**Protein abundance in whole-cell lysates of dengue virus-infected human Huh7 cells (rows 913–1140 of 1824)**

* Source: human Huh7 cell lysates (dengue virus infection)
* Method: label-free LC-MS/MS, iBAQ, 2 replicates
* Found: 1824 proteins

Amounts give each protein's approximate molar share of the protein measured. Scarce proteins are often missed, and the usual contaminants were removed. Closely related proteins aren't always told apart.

913. ARF6, ADP-ribosylation factor 6	96 ppm
914. PCMT1, Protein-L-isoaspartate(D-aspartate) O-methyltransferase	95 ppm
915. FKBP8, Peptidyl-prolyl cis-trans isomerase FKBP8	95 ppm
916. SCAMP2, Secretory carrier-associated membrane protein 2	95 ppm
917. MAT2A, S-adenosylmethionine synthase isoform type-2	95 ppm
918. FEN1, Flap endonuclease 1	95 ppm
919. VSNL1, Visinin-like protein 1	95 ppm
920. EFTUD2, 116 kDa U5 small nuclear ribonucleoprotein component	94 ppm
921. VAMP5, Vesicle-associated membrane protein 5	94 ppm
922. DPP4, Dipeptidyl peptidase 4	93 ppm
923. FIP1L1, Pre-mRNA 3'-end-processing factor FIP1	93 ppm
924. UGT8/TXNRD1, 2-hydroxyacylsphingosine 1-beta-galactosyltransferase	92 ppm
925. CDV3, Protein CDV3 homolog	92 ppm
926. HS2ST1, Heparan sulfate 2-O-sulfotransferase 1	92 ppm
927. COPA, Coatomer subunit alpha	91 ppm
928. PAWR, PRKC apoptosis WT1 regulator protein	91 ppm
929. CSTF2/CSTF2T, Cleavage stimulation factor subunit 2	91 ppm
930. XPO1, Exportin-1	90 ppm
931. ERO1A, ERO1-like protein alpha	90 ppm
932. IPO5, Importin-5	90 ppm
933. TPP1, Tripeptidyl-peptidase 1	90 ppm
934. MAOB, Amine oxidase [flavin-containing] B	89 ppm
935. ADH5, Alcohol dehydrogenase class-3	89 ppm
936. IKBIP, Inhibitor of nuclear factor kappa-B kinase-interacting protein	88 ppm
937. SF3A3, Splicing factor 3A subunit 3	88 ppm
938. PIR, Pirin	88 ppm
939. BCL2L13, Bcl-2-like protein 13	88 ppm
940. AIMP1, Aminoacyl tRNA synthase complex-interacting multifunctional protein 1	88 ppm
941. NUP43, Nucleoporin Nup43	88 ppm
942. PTGR1, Prostaglandin reductase 1	88 ppm
943. TMEM14B/ABHD10, Transmembrane protein 14B	87 ppm
944. RTCB, RNA-splicing ligase RtcB homolog	87 ppm
945. AP1B1, AP-1 complex subunit beta-1	87 ppm
946. ETV4/GPD2, ETS translocation variant 4	87 ppm
947. PEF1, Peflin	87 ppm
948. RTRAF, RNA transcription, translation and transport factor protein	87 ppm
949. UGP2, UTP--glucose-1-phosphate uridylyltransferase	87 ppm
950. LGALS8, Galectin-8	87 ppm
951. DHRS7, Dehydrogenase/reductase SDR family member 7	86 ppm
952. UBTF, Nucleolar transcription factor 1	86 ppm
953. NUP155, Nuclear pore complex protein Nup155	86 ppm
954. PSMC5, 26S proteasome regulatory subunit 8	85 ppm
955. TIAL1, Nucleolysin TIAR	85 ppm
956. NDUFA8, NADH dehydrogenase [ubiquinone] 1 alpha subcomplex subunit 8	85 ppm
957. NDUFV1/TSC2, NADH dehydrogenase [ubiquinone] flavoprotein 1, mitochondrial	85 ppm
958. NUP98, Nuclear pore complex protein Nup98-Nup96	84 ppm
959. CXADR, Coxsackievirus and adenovirus receptor	84 ppm
960. LYPLA1, Acyl-protein thioesterase 1	84 ppm
961. SCD, Stearoyl-CoA desaturase	84 ppm
962. POLR2H, DNA-directed RNA polymerases I, II, and III subunit RPABC3	84 ppm
963. LSM2, U6 snRNA-associated Sm-like protein LSm2	83 ppm
964. HEXB, Beta-hexosaminidase subunit beta	83 ppm
965. SMIM20, Small integral membrane protein 20	83 ppm
966. CADM1, Cell adhesion molecule 1	83 ppm
967. COPS8, COP9 signalosome complex subunit 8	83 ppm
968. LCAT/OAT, Phosphatidylcholine-sterol acyltransferase	82 ppm
969. TMX1, Thioredoxin-related transmembrane protein 1	82 ppm
970. SNRNP200, U5 small nuclear ribonucleoprotein 200 kDa helicase	82 ppm
971. ILVBL, 2-hydroxyacyl-CoA lyase 2	82 ppm
972. ARPC2, Actin-related protein 2/3 complex subunit 2	81 ppm
973. KPNA6, Importin subunit alpha-7	81 ppm
974. EIF4H, Eukaryotic translation initiation factor 4H	81 ppm
975. MT1G, Metallothionein-1G	80 ppm
976. SF3B5, Splicing factor 3B subunit 5	80 ppm
977. PFDN2, Prefoldin subunit 2	80 ppm
978. GAA, Lysosomal alpha-glucosidase	80 ppm
979. GLCE/GLS, D-glucuronyl C5-epimerase	79 ppm
980. SCAMP1, Secretory carrier-associated membrane protein 1	79 ppm
981. NOMO2/NOMO3, BOS complex subunit NOMO2	78 ppm
982. ICAM1, Intercellular adhesion molecule 1	78 ppm
983. SAR1A, Small COPII coat GTPase SAR1A	78 ppm
984. TSFM/NKX2-1, Elongation factor Ts, mitochondrial	78 ppm
985. GSTM3, Glutathione S-transferase Mu 3	77 ppm
986. LIN7C/LIN7A, Protein lin-7 homolog C	76 ppm
987. BTF3L4, Transcription factor BTF3 homolog 4	76 ppm
988. FKBP10, Peptidyl-prolyl cis-trans isomerase FKBP10	76 ppm
989. USP5, Ubiquitin carboxyl-terminal hydrolase 5	76 ppm
990. TMSB10, Thymosin beta-10	76 ppm
991. DDX18, ATP-dependent RNA helicase DDX18	76 ppm
992. PSMD1, 26S proteasome non-ATPase regulatory subunit 1	76 ppm
993. EIF3K, Eukaryotic translation initiation factor 3 subunit K	75 ppm
994. DDX6, Probable ATP-dependent RNA helicase DDX6	75 ppm
995. RPA2, Replication protein A 32 kDa subunit	75 ppm
996. MPC1, Mitochondrial pyruvate carrier 1	75 ppm
997. NUP37, Nucleoporin Nup37	74 ppm
998. SUGT1, Protein SGT1 homolog	74 ppm
999. ATL2, Atlastin-2	73 ppm
1000. SLC16A1, Monocarboxylate transporter 1	73 ppm
1001. MIXL1, Homeobox protein MIXL1	72 ppm
1002. ACP1, Low molecular weight phosphotyrosine protein phosphatase	72 ppm
1003. UMPS/PDHB, Uridine 5'-monophosphate synthase	72 ppm
1004. NPTN, Neuroplastin	72 ppm
1005. RAE1, mRNA export factor RAE1	72 ppm
1006. DCXR, L-xylulose reductase	72 ppm
1007. SUMF2, Inactive C-alpha-formylglycine-generating enzyme 2	72 ppm
1008. FBL, rRNA 2'-O-methyltransferase fibrillarin	71 ppm
1009. GATA3, Trans-acting T-cell-specific transcription factor GATA-3	71 ppm
1010. ITPA, Inosine triphosphate pyrophosphatase	71 ppm
1011. WFS1, Wolframin	71 ppm
1012. NOP2, 28S rRNA (cytosine(4447)-C(5))-methyltransferase	70 ppm
1013. PYCR2, Pyrroline-5-carboxylate reductase 2	70 ppm
1014. OLA1, Obg-like ATPase 1	70 ppm
1015. METAP1, Methionine aminopeptidase 1	70 ppm
1016. GTF2I, General transcription factor II-I	70 ppm
1017. PSMD3, 26S proteasome non-ATPase regulatory subunit 3	69 ppm
1018. EIF3G, Eukaryotic translation initiation factor 3 subunit G	69 ppm
1019. IQGAP1, Ras GTPase-activating-like protein IQGAP1	69 ppm
1020. UBXN1, UBX domain-containing protein 1	69 ppm
1021. NCEH1, Neutral cholesterol ester hydrolase 1	69 ppm
1022. RGR/BPY2, RPE-retinal G protein-coupled receptor	69 ppm
1023. EXOSC5, Exosome complex component RRP46	68 ppm
1024. AAAS, Aladin	68 ppm
1025. TES, Testin	68 ppm
1026. EIF3C/EIF3CL, Eukaryotic translation initiation factor 3 subunit C	68 ppm
1027. ACTR1A, Alpha-centractin	68 ppm
1028. ZC3HAV1L, Zinc finger CCCH-type antiviral protein 1-like	68 ppm, seen in 1 of 2
1029. EIF4G1, Eukaryotic translation initiation factor 4 gamma 1	68 ppm
1030. FARSB, Phenylalanine--tRNA ligase beta subunit	68 ppm
1031. SGPL1, Sphingosine-1-phosphate lyase 1	68 ppm
1032. PLBD2, Putative phospholipase B-like 2	67 ppm
1033. TUBB4A, Tubulin beta-4A chain	67 ppm
1034. NAXE, NAD(P)H-hydrate epimerase	67 ppm
1035. TPR, Nucleoprotein TPR	67 ppm
1036. LAMB1, Laminin subunit beta-1	67 ppm
1037. RCE1, CAAX prenyl protease 2	67 ppm
1038. SLC25A24, Mitochondrial adenyl nucleotide antiporter SLC25A24	67 ppm
1039. PROX1, Prospero homeobox protein 1	67 ppm
1040. CAT, Catalase	67 ppm
1041. NDUFS2/RTN2, NADH dehydrogenase [ubiquinone] iron-sulfur protein 2, mitochondrial	67 ppm
1042. ISCU/RBSN, Iron-sulfur cluster assembly enzyme ISCU	66 ppm
1043. CAMK2D, Calcium/calmodulin-dependent protein kinase type II subunit delta	66 ppm
1044. GABRA1/DARS1, Gamma-aminobutyric acid receptor subunit alpha-1	66 ppm
1045. POFUT1, GDP-fucose protein O-fucosyltransferase 1	66 ppm
1046. PIGU, GPI-anchor transamidase component PIGU	66 ppm
1047. ZMPSTE24, CAAX prenyl protease 1 homolog	66 ppm
1048. PLS3, Plastin-3	65 ppm
1049. LMNB2, Lamin-B2	65 ppm
1050. SRSF5, Serine/arginine-rich splicing factor 5	65 ppm
1051. GDI1, Rab GDP dissociation inhibitor alpha	65 ppm
1052. NUCB2, Nucleobindin-2	65 ppm
1053. MAGEB2, Melanoma-associated antigen B2	65 ppm
1054. RAP1A, Ras-related protein Rap-1A	64 ppm
1055. PAK2, Serine/threonine-protein kinase PAK 2	63 ppm
1056. THRAP3, Thyroid hormone receptor-associated protein 3	63 ppm
1057. SRSF11, Serine/arginine-rich splicing factor 11	63 ppm
1058. PAFAH1B1, Platelet-activating factor acetylhydrolase IB subunit beta	63 ppm
1059. ANXA3, Annexin A3	63 ppm
1060. PCYT1A, Choline-phosphate cytidylyltransferase A	63 ppm
1061. COPS3, COP9 signalosome complex subunit 3	63 ppm
1062. ARL8B/ARL8A, ADP-ribosylation factor-like protein 8B	63 ppm
1063. DCTN2, Dynactin subunit 2	62 ppm
1064. HEXA, Beta-hexosaminidase subunit alpha	62 ppm
1065. UBE2V1, Ubiquitin-conjugating enzyme E2 variant 1	62 ppm
1066. ISOC2, Isochorismatase domain-containing protein 2	62 ppm
1067. DPM1, Dolichol-phosphate mannosyltransferase subunit 1	62 ppm
1068. USO1, General vesicular transport factor p115	62 ppm
1069. CAPNS1, Calpain small subunit 1	61 ppm
1070. PRRC1, Protein PRRC1	61 ppm
1071. VAPB, Vesicle-associated membrane protein-associated protein B/C	61 ppm
1072. TERF2IP, Telomeric repeat-binding factor 2-interacting protein 1	61 ppm
1073. MAGT1, Dolichyl-diphosphooligosaccharide--protein glycosyltransferase subunit MAGT1	61 ppm
1074. LUC7L2/FMC1, Putative RNA-binding protein Luc7-like 2	60 ppm
1075. VAMP4, Vesicle-associated membrane protein 4	60 ppm
1076. IGF2BP3, Insulin-like growth factor 2 mRNA-binding protein 3	60 ppm
1077. SGTA, Small glutamine-rich tetratricopeptide repeat-containing protein alpha	60 ppm
1078. AGT, Angiotensinogen	60 ppm
1079. PSME2, Proteasome activator complex subunit 2	60 ppm
1080. CHMP4B, Charged multivesicular body protein 4b	60 ppm
1081. CLINT1, Clathrin interactor 1	60 ppm
1082. SEC62, Translocation protein SEC62	60 ppm
1083. COL4A2, Collagen alpha-2(IV) chain	59 ppm
1084. MTDH, Protein LYRIC	59 ppm
1085. SRRT, Serrate RNA effector molecule homolog	59 ppm
1086. EEF1E1, Eukaryotic translation elongation factor 1 epsilon-1	59 ppm
1087. CCS, Copper chaperone for superoxide dismutase	59 ppm
1088. SAE1, SUMO-activating enzyme subunit 1	59 ppm
1089. RAB10, Ras-related protein Rab-10	59 ppm
1090. IVD/HSD3B2, Isovaleryl-CoA dehydrogenase, mitochondrial	58 ppm
1091. BLMH, Bleomycin hydrolase	58 ppm
1092. TAF15, TATA-binding protein-associated factor 2N	58 ppm
1093. BLM/RARS1, RecQ-like DNA helicase BLM	58 ppm
1094. FAM162A, Protein FAM162A	58 ppm
1095. RPA1, Replication protein A 70 kDa DNA-binding subunit	58 ppm
1096. ELOB, Elongin-B	58 ppm
1097. STBD1, Starch-binding domain-containing protein 1	57 ppm
1098. HIBCH/ADAM5, 3-hydroxyisobutyryl-CoA hydrolase, mitochondrial	57 ppm
1099. ZYX, Zyxin	56 ppm
1100. BUB1B, Mitotic checkpoint serine/threonine-protein kinase BUB1 beta	56 ppm
1101. SLC1A5, Neutral amino acid transporter B(0)	56 ppm
1102. SLC25A20, Mitochondrial carnitine/acylcarnitine carrier protein	56 ppm
1103. FUBP3, Far upstream element-binding protein 3	56 ppm
1104. RERE/SUCLA2, Arginine-glutamic acid dipeptide repeats protein	56 ppm
1105. CHAT/NDUFS1, Choline O-acetyltransferase	55 ppm
1106. GYG1, Glycogenin-1	55 ppm
1107. SACM1L, Phosphatidylinositol-3-phosphatase SAC1	55 ppm
1108. DDX19A, ATP-dependent RNA helicase DDX19A	55 ppm
1109. RAB8A, Ras-related protein Rab-8A	55 ppm
1110. WDR5, WD repeat-containing protein 5	54 ppm
1111. PPP1R14B, Protein phosphatase 1 regulatory subunit 14B	54 ppm
1112. PSMF1, Proteasome inhibitor PI31 subunit	54 ppm
1113. HNMT, Histamine N-methyltransferase	54 ppm
1114. UROD, Uroporphyrinogen decarboxylase	54 ppm
1115. SF3A2, Splicing factor 3A subunit 2	54 ppm
1116. AHCYL1, S-adenosylhomocysteine hydrolase-like protein 1	54 ppm
1117. MAP4, Microtubule-associated protein 4	54 ppm
1118. ELOC, Elongin-C	54 ppm, seen in 1 of 2
1119. PSMD7, 26S proteasome non-ATPase regulatory subunit 7	54 ppm
1120. EPB41L2, Band 4.1-like protein 2	53 ppm
1121. PRXL2A, Peroxiredoxin-like 2A	53 ppm
1122. LMF2, Lipase maturation factor 2	53 ppm
1123. RAB35, Ras-related protein Rab-35	53 ppm
1124. GLG1, Golgi apparatus protein 1	53 ppm
1125. ACTN1, Alpha-actinin-1	53 ppm
1126. ARPC1B, Actin-related protein 2/3 complex subunit 1B	53 ppm
1127. ASGR2, Asialoglycoprotein receptor 2	53 ppm
1128. SRRM2, Serine/arginine repetitive matrix protein 2	53 ppm
1129. NUBPL, Iron-sulfur cluster transfer protein NUBPL	52 ppm
1130. PEG10, Retrotransposon-derived protein PEG10	52 ppm
1131. DDX23, Probable ATP-dependent RNA helicase DDX23	52 ppm
1132. PRPF8, Pre-mRNA-processing-splicing factor 8	52 ppm
1133. ASF1A, Histone chaperone ASF1A	52 ppm
1134. LNPK, Endoplasmic reticulum junction formation protein lunapark	52 ppm
1135. SNRNP40, U5 small nuclear ribonucleoprotein 40 kDa protein	51 ppm
1136. COPB1, Coatomer subunit beta	51 ppm
1137. BOP1, Ribosome biogenesis protein BOP1	51 ppm
1138. ABHD3, Phospholipase ABHD3	50 ppm
1139. PTGES2, Prostaglandin E synthase 2	50 ppm
1140. GET3, ATPase GET3	50 ppm